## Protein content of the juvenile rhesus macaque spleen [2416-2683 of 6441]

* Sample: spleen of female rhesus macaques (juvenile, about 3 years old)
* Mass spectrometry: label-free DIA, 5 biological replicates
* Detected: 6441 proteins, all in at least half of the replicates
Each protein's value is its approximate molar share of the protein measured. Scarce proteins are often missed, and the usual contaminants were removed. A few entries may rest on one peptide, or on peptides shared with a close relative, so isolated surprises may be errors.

2416. SIN3A – Paired amphipathic helix protein Sin3a [F7H3V1] — 16 ppm
2417. CMBL – Carboxymethylenebutenolidase homolog [F7GKB9] — 16 ppm
2418. HSBP1 – Heat shock factor-binding protein 1 [F7GKB4] — 16 ppm
2419. F7HKR1 — 16 ppm
2420. A0A1D5RKP9 — 16 ppm
2421. CHP1 – Calcineurin like EF-hand protein 1 [A0A1D5R6I4] — 16 ppm
2422. RNF113A – RING finger protein 113A [F6V216] — 16 ppm
2423. STXBP3 – Syntaxin binding protein 3 [F6QP55] — 16 ppm
2424. NDST1 – N-deacetylase and N-sulfotransferase 1 [F6PL92] — 16 ppm
2425. NDUFV2 – NADH dehydrogenase [ubiquinone] flavoprotein 2, mitochondrial [F7HLZ3] — 16 ppm
2426. GON7 – GON7 subunit of KEOPS complex [G7MZ17] — 16 ppm
2427. NCF2 – Neutrophil cytosol factor 2 [A0A1D5Q5M3] — 16 ppm
2428. ABI1 – Abl interactor 1 [F7C4B0] — 16 ppm
2429. TAF15 – TATA-box binding protein associated factor 15 [A0A1D5Q2Q3] — 16 ppm
2430. F6XLX1 — 16 ppm
2431. POLR2H – DNA-directed RNA polymerases I, II, and III subunit RPABC3 [G7MJ50] — 16 ppm
2432. A0A1D5QN08 — 16 ppm
2433. PRP4K – Serine/threonine-protein kinase PRP4 homolog [H9G1E3] — 16 ppm
2434. DUT – Deoxyuridine 5'-triphosphate nucleotidohydrolase [H9FQV9] — 16 ppm
2435. EPM2AIP1 – EPM2A interacting protein 1 [A0A1D5QGL5] — 16 ppm
2436. A0A1D5QUI3 — 16 ppm
2437. EGK_09713 – Asparagine--tRNA ligase, cytoplasmic [G7NKS1] — 16 ppm
2438. IDH1 – Isocitrate dehydrogenase [NADP] [F7GN57] — 16 ppm, seen in 4 of 5
2439. A0A1D5QFM9 — 16 ppm
2440. ENO2 – phosphopyruvate hydratase [F6X1V9] — 16 ppm
2441. AP3M1 – AP-3 complex subunit mu-1 [A0A1D5QZK2] — 16 ppm
2442. DTYMK – Thymidylate kinase [F7H337] — 16 ppm
2443. VWA5A – von Willebrand factor A domain-containing protein 5A [G7NCN9] — 16 ppm
2444. STAB2 – Stabilin-2 [F7HC30] — 16 ppm
2445. TM9SF4 – Transmembrane 9 superfamily member [F7CJR7] — 16 ppm
2446. NUCB2 – Nucleobindin-2 [H9EMB8] — 16 ppm
2447. APIP – Methylthioribulose-1-phosphate dehydratase [F7HS49] — 16 ppm
2448. EGK_04242 – Serine/threonine-protein kinase TAO3 [G7N5S1] — 16 ppm
2449. EGK_01706 – Sushi domain-containing protein [G7MEP6] — 16 ppm
2450. FOLR2 – Folate receptor beta [F7CR90] — 16 ppm
2451. PREB – Prolactin regulatory element-binding protein [F6PQ58] — 16 ppm
2452. DUSP3 – Dual specificity protein phosphatase [F7C5I2] — 16 ppm
2453. EMC6 – ER membrane protein complex subunit 6 [F7E3H9] — 16 ppm
2454. XPNPEP2 – Xaa-Pro aminopeptidase 2 [A0A1D5RFF9] — 16 ppm
2455. FCGRT – IgG receptor FcRn large subunit p51 [F7DS92] — 16 ppm
2456. F7D9J7 — 16 ppm
2457. TBC1D24 – N-acetylglucosamine-6-phosphate deacetylase [F6TFR5] — 16 ppm
2458. GNG5 – Guanine nucleotide-binding protein subunit gamma [F6XHP0] — 16 ppm
2459. ALDH3A2 – Aldehyde dehydrogenase [F7C1B5] — 16 ppm
2460. A0A1D5R6H8 — 16 ppm
2461. PRPF4 – U4/U6 small nuclear ribonucleoprotein Prp4 [F6TT47] — 16 ppm
2462. MOB2 – MOB kinase activator 2 [H9ZDY9] — 16 ppm
2463. EGK_14008 – Mitochondrial-processing peptidase subunit beta [G7MM21] — 16 ppm
2464. WFS1 – Wolframin [F6Z3A4] — 16 ppm
2465. DOCK11 – Dedicator of cytokinesis 11 [F7D237] — 16 ppm
2466. VAC14 – Protein VAC14 homolog [F6RXT2] — 16 ppm
2467. G7NEN3 — 16 ppm
2468. A0A1D5QTY4 — 16 ppm, seen in 4 of 5
2469. WAPL – Wings apart-like protein homolog [F6ZUH3] — 16 ppm
2470. RTCA – RNA 3'-terminal phosphate cyclase [F7HIB0] — 16 ppm
2471. PDXK – Pyridoxal kinase [H9EWM2] — 16 ppm
2472. DNAJA1 – DnaJ homolog subfamily A member 1 [F7C2X2] — 16 ppm
2473. SMCHD1 – Structural maintenance of chromosomes flexible hinge domain-containing protein 1 [H9FRZ8] — 16 ppm
2474. GSTA3 – Glutathione S-transferase [F7H2T0] — 16 ppm
2475. ERGIC2 – Endoplasmic reticulum-Golgi intermediate compartment protein [H9ET96] — 16 ppm
2476. GSTM3 – Glutathione S-transferase [F7H5D7] — 16 ppm
2477. IPO7 – Importin 7 [F7H1R6] — 16 ppm
2478. F7HHU3 — 16 ppm
2479. EGK_17651 – Pyruvate kinase [G7MY48] — 16 ppm
2480. RHAG – Ammonium transporter Rh type A [F7HDD1] — 16 ppm
2481. A0A1D5R162 — 16 ppm
2482. PCYT2 – Ethanolamine-phosphate cytidylyltransferase [A0A1D5R107] — 16 ppm
2483. GGCT – Gamma-glutamylcyclotransferase [F7E821] — 16 ppm
2484. MRE11 – Double-strand break repair protein [A0A1D5RAQ7] — 16 ppm
2485. ZMPSTE24 – CAAX prenyl protease [A0A1D5Q518] — 16 ppm
2486. GALNS – N-acetylgalactosamine-6-sulfatase [F7DJ55] — 16 ppm
2487. A0A1D5Q9U3 — 16 ppm
2488. CYRIA – CYFIP related Rac1 interactor A [F6UFH8] — 16 ppm
2489. UBE2D1 – CDGSH iron-sulfur domain-containing protein 1 [A0A1D5R5P7] — 16 ppm
2490. SPTLC1 – Serine palmitoyltransferase 1 [H9FNT1] — 15 ppm
2491. F7CH76 — 15 ppm, seen in 3 of 5
2492. ETFDH – Electron transfer flavoprotein-ubiquinone oxidoreductase [F6TD22] — 15 ppm
2493. EGK_12722 – VWFA domain-containing protein [G7NQZ1] — 15 ppm
2494. SRRM1 – Serine and arginine repetitive matrix 1 [A0A1D5R2S0] — 15 ppm
2495. AGL – Glycogen debranching enzyme [H9EVF1] — 15 ppm
2496. G3BP2 – Ras GTPase-activating protein-binding protein 2 [G7MT20] — 15 ppm
2497. F7HIK9 — 15 ppm
2498. PGGT1B – Geranylgeranyl transferase type-1 subunit beta [F7ALE0] — 15 ppm
2499. PHPT1 – 14 kDa phosphohistidine phosphatase [H9ER03] — 15 ppm
2500. DAK – Triokinase/FMN cyclase [H9EV13] — 15 ppm
2501. SMARCE1 – SWI/SNF-related matrix-associated actin-dependent regulator of chromatin subfamily E member 1 [A0A1D5QFB4] — 15 ppm
2502. EGK_07630 – Activating signal cointegrator 1 complex subunit 3 [G7NFP2] — 15 ppm
2503. RAB22A – RAB22A, member RAS onco family [F7H676] — 15 ppm
2504. RANBP2 – E3 SUMO-protein ligase RanBP2 [F7HI99] — 15 ppm
2505. F7GG15 — 15 ppm
2506. NUP133 – Nucleoporin 133 [F6SAY2] — 15 ppm
2507. A0A1D5QF89 — 15 ppm
2508. SLC40A1 – Solute carrier family 40 member [F7E2W0] — 15 ppm
2509. USP39 – ubiquitinyl hydrolase 1 [F6ZVX7] — 15 ppm
2510. EHBP1L1 – EH domain-binding protein 1-like protein 1 [H9Z7B8] — 15 ppm
2511. PIEZO1 – Piezo type mechanosensitive ion channel component 1 [F7FGI4] — 15 ppm
2512. A0A1D5Q4I5 — 15 ppm
2513. TRIM25 – E3 ubiquitin/ISG15 ligase TRIM25 [F6VU89] — 15 ppm
2514. CAD – Carbamoyl-phosphate synthetase 2, aspartate transcarbamylase, and dihydroorotase [A0A1D5QNQ2] — 15 ppm
2515. STRN – Striatin [F6YB73] — 15 ppm
2516. EGK_14775 – (3R)-3-hydroxyacyl-CoA dehydrogenase [G7MRP4] — 15 ppm
2517. A0A1D5RCC5 — 15 ppm
2518. ND5 – NADH-ubiquinone oxidoreductase chain 5 [A0A088CFX4] — 15 ppm
2519. VWF – von Willebrand factor [A0A1D5QD20] — 15 ppm
2520. EGK_13404 – MICAL like 2 [G7MNF1] — 15 ppm
2521. ABLIM1 – Actin binding LIM protein 1 [A0A1D5QGW6] — 15 ppm
2522. EGK_01871 – N-acetylneuraminate lyase [G7MF42] — 15 ppm
2523. A0A1D5QXG4 — 15 ppm
2524. A0A1D5QPP4 — 15 ppm
2525. A0A1D5QYT5 — 15 ppm
2526. ABHD10 – Palmitoyl-protein thioesterase ABHD10, mitochondrial [H9F4F9] — 15 ppm
2527. CYP27A1 – Cytochrome P450 family 27 subfamily A member 1 [F7HD06] — 15 ppm
2528. F7AGC5 — 15 ppm
2529. EGK_01521 – Rho-GAP domain-containing protein [G7ME85] — 15 ppm
2530. F7H5T4 — 15 ppm
2531. UGDH – UDP-glucose 6-dehydrogenase [A0A1D5Q620] — 15 ppm
2532. PNPO – Pyridoxine-5'-phosphate oxidase [A0A1D5Q928] — 15 ppm
2533. ENGASE – Cytosolic endo-beta-N-acetylglucosaminidase [F6VG67] — 15 ppm
2534. F6W1N3 — 15 ppm
2535. PYGM – Alpha-1,4 glucan phosphorylase [F6Z728] — 15 ppm
2536. POLR1D – DNA-directed RNA polymerases I and III subunit RPAC2 [G7NJU4] — 15 ppm, seen in 4 of 5
2537. EGK_17842 – Protein unc-45 homolog A [G7MVZ2] — 15 ppm
2538. KIF13B – Kinesin family member 13B [A0A1D5QZE6] — 15 ppm
2539. DHDH – Trans-1,2-dihydrobenzene-1,2-diol dehydrogenase [H9EXM3] — 15 ppm
2540. F7GLH7 — 15 ppm
2541. USP15 – Ubiquitin carboxyl-terminal hydrolase [F6QY64] — 15 ppm
2542. A0A1D5RB13 — 15 ppm
2543. SCPEP1 – Carboxypeptidase [H9F6X6] — 15 ppm
2544. CENPV – Centromere protein V [H9Z660] — 15 ppm
2545. UBA3 – NEDD8-activating enzyme E1 catalytic subunit [F7FCV2] — 15 ppm
2546. NAT10 – RNA cytidine acetyltransferase [A0A1D5Q9X7] — 15 ppm
2547. BLOC1S3 – Biogenesis of lysosome-related organelles complex 1 subunit 3 [F6U731] — 15 ppm
2548. QPRT – Nicotinate-nucleotide pyrophosphorylase [carboxylating] [A0A1D5RE81] — 15 ppm
2549. H9FWY4 — 15 ppm
2550. EGK_08372 – Cytokine receptor-like factor 3 [G7NGT8] — 15 ppm
2551. PALM – Paralemmin-1 [A0A1D5Q535] — 15 ppm
2552. RAI14 – Retinoic acid induced 14 [A0A1D5Q300] — 15 ppm
2553. APOBR – Apolipoprotein B receptor [F6YSW2] — 15 ppm
2554. EGK_21416 – von Willebrand factor A domain-containing protein 1 [G8F1R4] — 15 ppm
2555. A0A1D5RBN3 — 15 ppm
2556. EGK_00907 – Interferon-induced protein 44 [G7MHS3] — 15 ppm
2557. BANK1 – B-cell scaffold protein with ankyrin repeats [I0FSY2] — 15 ppm
2558. HDGFL3 – HDGF like 3 [H9FV36] — 15 ppm
2559. A0A1D5RAI8 — 15 ppm
2560. TM9SF3 – Transmembrane 9 superfamily member [A0A1D5QZT3] — 15 ppm
2561. TTLL6 – Tubulin tyrosine ligase like 6 [F7F5A8] — 15 ppm
2562. PGM3 – Phosphoacetylglucosamine mutase [F7FDZ2] — 15 ppm
2563. VPS13C – Vacuolar protein sorting 13 homolog C [F7D6M1] — 15 ppm
2564. NUP205 – Nucleoporin 205 [A0A1D5Q852] — 15 ppm
2565. A0A1D5R5B2 — 15 ppm
2566. MPC1 – Mitochondrial pyruvate carrier [F7GWZ6] — 15 ppm, seen in 4 of 5
2567. UBQLN1 – Ubiquilin 1 [G7NGE8] — 15 ppm
2568. LPCAT3 – Lysophospholipid acyltransferase 5 [G7N5U7] — 15 ppm
2569. EGK_17064 – Sarcoglycan delta [G7MVQ9] — 15 ppm
2570. LHPP – Phospholysine phosphohistidine inorganic pyrophosphate phosphatase [H9EW11] — 15 ppm
2571. RBM17 – Splicing factor 45 [F6UDK4] — 15 ppm
2572. UBQLN3 – Ubiquilin-3 [F6ZTN5] — 15 ppm
2573. HDAC5 – Histone deacetylase [F7GZK7] — 15 ppm
2574. A0A1D5QUE9 — 15 ppm
2575. TRNT1 – CCA tRNA nucleotidyltransferase 1, mitochondrial [F7DSQ6] — 15 ppm
2576. F7GUM4 — 15 ppm
2577. BAK1 – Bcl-2 homologous antagonist/killer [H9H3A9] — 15 ppm
2578. FCGR2B – Low affinity immunoglobulin gamma Fc region receptor III-A [F7GVR2] — 15 ppm
2579. ITGA9 – Integrin alpha-9 [F6T4B4] — 15 ppm
2580. NIF3L1 – NIF3-like protein 1 [F7B590] — 15 ppm
2581. PAPSS1 – Bifunctional 3'-phosphoadenosine 5'-phosphosulfate synthase 1 [F7GNZ7] — 15 ppm
2582. A0A1D5RJM4 — 15 ppm
2583. ITGAE – Nuclear cap-binding protein subunit 3 [G7NHW2] — 15 ppm
2584. ABRAXAS2 – Abraxas 2, BRISC complex subunit [F7EH83] — 15 ppm
2585. SBDS – Ribosome maturation protein SBDS [G7MP28] — 15 ppm
2586. TFG – Protein TFG isoform 1 [F7HHW2] — 14 ppm
2587. A0A1D5RAN0 — 14 ppm
2588. VAMP7 – Vesicle-associated membrane protein 7 [F6UTB2] — 14 ppm
2589. GUCY1A2 – Guanylate cyclase soluble subunit alpha-2 [H9F9N1] — 14 ppm
2590. GSK3B – Glycogen synthase kinase-3 beta [H9EPM1] — 14 ppm
2591. C2 – Complement factor B [F6YJY7] — 14 ppm
2592. CDH13 – Cadherin-13 [A0A1D5QG84] — 14 ppm
2593. EEF1E1 – Eukaryotic translation elongation factor 1 epsilon-1 [A0A1D5RAH4] — 14 ppm
2594. FABP3 – Fatty acid binding protein 3 [G7MI71] — 14 ppm
2595. ATXN2L – Ataxin 2 like [F7FFJ8] — 14 ppm
2596. HLA-DRB1 – MHC class II DR beta 1 [O19283] — 14 ppm, seen in 3 of 5
2597. F6Q1W7 — 14 ppm
2598. LOC717595 – Metaxin-1 [F6WSI0] — 14 ppm
2599. DUSP23 – Dual specificity protein phosphatase 23 [F7HEX0] — 14 ppm
2600. PPP2R5C – Serine/threonine-protein phosphatase 2A 56 kDa regulatory subunit [A0A1D5R4Q2] — 14 ppm
2601. F7FVD5 — 14 ppm
2602. PRRC2C – Proline rich coiled-coil 2C [F7GIJ3] — 14 ppm
2603. PRPF40A – Pre-mRNA-processing factor 40 homolog A [F7GA20] — 14 ppm
2604. PLP2 – Proteolipid protein 2 [F6VM49] — 14 ppm
2605. HOOK3 – Protein Hook homolog 3 [F7GTC3] — 14 ppm
2606. PDS5A – PDS5 cohesin associated factor A [F6UEY4] — 14 ppm
2607. CDKN2AIP – CDKN2A interacting protein [F6V1G3] — 14 ppm
2608. TMEM11 – Transmembrane protein 11 [F6UDS1] — 14 ppm
2609. ZBTB9 – Zinc finger and BTB domain containing 9 [G7MRQ8] — 14 ppm
2610. PRPF3 – U4/U6 small nuclear ribonucleoprotein Prp3 [F7GUG7] — 14 ppm
2611. MMS19 – MMS19 nucleotide excision repair protein [A0A1D5QDM6] — 14 ppm
2612. EGK_11226 – Oxygen-dependent coproporphyrinogen-III oxidase, mitochondrial [G7MK07] — 14 ppm
2613. F7H5B5 — 14 ppm
2614. DIP2B – Disco interacting B [G7N6Z1] — 14 ppm
2615. GATAD2B – GATA zinc finger domain containing 2B [G7MDS6] — 14 ppm
2616. PDXDC1 – Pyridoxal-dependent decarboxylase domain-containing protein 1 [A0A1D5Q336] — 14 ppm
2617. PTGR2 – Prostaglandin reductase 2 [A0A1D5QJB2] — 14 ppm
2618. TNS2 – Tensin-2 [A0A1D5QKQ8] — 14 ppm
2619. A0A1D5QVT3 — 14 ppm
2620. DNAJB4 – DnaJ heat shock protein family (Hsp40) member B4 [H9EQ05] — 14 ppm
2621. A0A1D5QPK5 — 14 ppm, seen in 4 of 5
2622. Mamu-DQB – MHC class II antigen [T2B2J9] — 14 ppm, seen in 4 of 5
2623. IRF3 – Interferon regulatory factor 3 [B6CJX6] — 14 ppm
2624. MXRA5 – Matrix remodeling associated 5 [F7HDX3] — 14 ppm
2625. HSDL2 – Hydroxysteroid dehydrogenase-like protein 2 [G7NEH8] — 14 ppm
2626. GLUL – Glutamine synthetase [F7CAM5] — 14 ppm
2627. PPME1 – Protein phosphatase methylesterase 1 [F7HS20] — 14 ppm
2628. BTF3 – Transcription factor BTF3 [I0FHT3] — 14 ppm
2629. EGK_21572 – Di-N-acetylchitobiase [G8F195] — 14 ppm
2630. YTHDC1 – YTH domain-containing family protein [A0A1D5QQM9] — 14 ppm
2631. PHF2 – Lysine-specific demethylase PHF2 [H9FVT7] — 14 ppm
2632. RPA3 – Replication protein A 14 kDa subunit [F6TGA8] — 14 ppm
2633. GLYR1 – Cytokine-like nuclear factor N-PAC [F6X5H3] — 14 ppm
2634. F6STY8 — 14 ppm
2635. WDR5 – WD repeat domain 5 [A0A1D5Q9C4] — 14 ppm
2636. PAG1 – Phosphoprotein membrane anchor with glycosphingolipid microdomains 1 [F7EDD7] — 14 ppm
2637. NIT1 – Deaminated glutathione amidase [F6V145] — 14 ppm
2638. A0A1D5Q2R2 — 14 ppm
2639. LMOD1 – Leiomodin-1 [F6TZ47] — 14 ppm
2640. RHOT1 – Mitochondrial Rho GTPase [A0A1D5QL28] — 14 ppm
2641. NAPG – Gamma-soluble NSF attachment protein [H9G1B2] — 14 ppm
2642. PDE6D – Retinal rod rhodopsin-sensitive cGMP 3',5'-cyclic phosphodiesterase subunit delta [F7BMR1] — 14 ppm
2643. LUC7L3 – Luc7-like protein [A0A1D5R0D5] — 14 ppm
2644. SQSTM1 – Sequestosome-1 [F7GSB8] — 14 ppm
2645. EGK_01782 – Chitotriosidase-1 [G7MEW5] — 14 ppm
2646. G7MTQ3 — 14 ppm
2647. EGK_03165 – Tetratricopeptide repeat protein 38 [G7N4C6] — 14 ppm
2648. ESYT2 – Extended synaptotagmin-2 [A0A1D5QLN6] — 14 ppm
2649. PTPN7 – protein-tyrosine-phosphatase [F6TEC2] — 14 ppm
2650. GTF2A2 – Transcription initiation factor IIA subunit 2 [A0A1D5QF26] — 14 ppm
2651. ACSL4 – long-chain-fatty-acid--CoA ligase [F6Z9U8] — 14 ppm
2652. EGK_11564 – Inter-alpha-trypsin inhibitor heavy chain 4 [G7ML30] — 14 ppm
2653. PGGHG – Protein-glucosylgalactosylhydroxylysine glucosidase [A0A1D5Q064] — 14 ppm
2654. A0A1D5QYN4 — 14 ppm
2655. FAM114A2 – Protein FAM114A2 [H9EVR8] — 14 ppm
2656. HEBP2 – Heme-binding protein 2 [F7H872] — 14 ppm
2657. A0A1D5QR02 — 14 ppm
2658. PFN2 – Profilin [H9ENP0] — 14 ppm
2659. RASAL3 – RAS protein activator like-3 [H9ZCI6] — 14 ppm
2660. SCRN2 – Secernin-2 [F6VNV1] — 14 ppm
2661. EDC4 – Enhancer of mRNA-decapping protein 4 [F7HN31] — 14 ppm
2662. F6T360 — 14 ppm
2663. HUWE1 – E3 ubiquitin-protein ligase HUWE1 [A0A1D5Q8T6] — 14 ppm
2664. A0A1D5QGS0 — 14 ppm
2665. NUBP1 – Cytosolic Fe-S cluster assembly factor NUBP1 [F7BT11] — 14 ppm
2666. IDE – Insulin-degrading enzyme [F7EFM6] — 14 ppm
2667. CACNA2D1 – Voltage-dependent calcium channel subunit alpha-2/delta-1 [H9F8U9] — 14 ppm
2668. YEATS4 – YEATS domain-containing protein 4 [G7N7M0] — 14 ppm, seen in 4 of 5
2669. SPAG9 – C-Jun-amino-terminal kinase-interacting protein 4 [I2CUA3] — 14 ppm
2670. F7C281 — 14 ppm
2671. A0A1D5RJA3 — 14 ppm, seen in 4 of 5
2672. TRIM22 – Tripartite motif-containing protein 5 [B0F4M8] — 14 ppm
2673. AP3S1 – AP-3 complex subunit sigma-1 [F6QF98] — 14 ppm
2674. PNKP – Bifunctional polynucleotide phosphatase/kinase [F6PK17] — 14 ppm
2675. PPP5C – Serine/threonine-protein phosphatase [F6XI05] — 14 ppm
2676. MTM1 – Myotubularin [F6Z4P3] — 14 ppm
2677. Mamu-DPB – MHC class II antigen [A0A060UIF3] — 14 ppm
2678. A0A1D5Q6A8 — 14 ppm
2679. EGK_14128 – Zinc finger C3HC-type containing 1 [G7MMC7] — 13 ppm
2680. PBLD – Phenazine biosynthesis-like domain-containing protein [A0A1D5R8Z0] — 13 ppm
2681. MRPL45 – Large ribosomal subunit protein mL45 [H9EXN4] — 13 ppm
2682. COPG2 – Coatomer subunit gamma [F6S6K6] — 13 ppm
2683. A0A1D5QPV5 — 13 ppm